Sox21 – Transcription factor SOX-21, Mus musculus

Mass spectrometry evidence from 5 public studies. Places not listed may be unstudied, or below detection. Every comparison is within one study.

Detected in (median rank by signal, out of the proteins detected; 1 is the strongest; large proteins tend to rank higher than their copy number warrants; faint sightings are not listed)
• C2C12 myotubes	#1900 of 3600 (1 study)
• neural stem cells	#2000 of 3400 (1 study)
• retinal progenitor cells	#3200 of 4700 (1 study)

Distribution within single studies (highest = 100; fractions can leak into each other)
• fractions of neural stem cells: nucleus 100, cytosol 26, whole 21

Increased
• CYLD-deficient vs wild-type, day 4 of reprogramming, in mouse embryonic fibroblasts and early iPSC colonies during reprogramming with Yamanaka factors: 2.1× (n=3)
• day 3 vs day 0 of reprogramming, wild-type, in mouse embryonic fibroblasts and early iPSC colonies during reprogramming with Yamanaka factors: quantified only in WT day 3 (n=3)

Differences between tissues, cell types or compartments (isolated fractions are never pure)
• nucleus vs whole cell input, in mouse neural stem cells: 4.3× higher (n=4)
• nucleus vs cytosol, in mouse neural stem cells: 3.8× higher (n=4)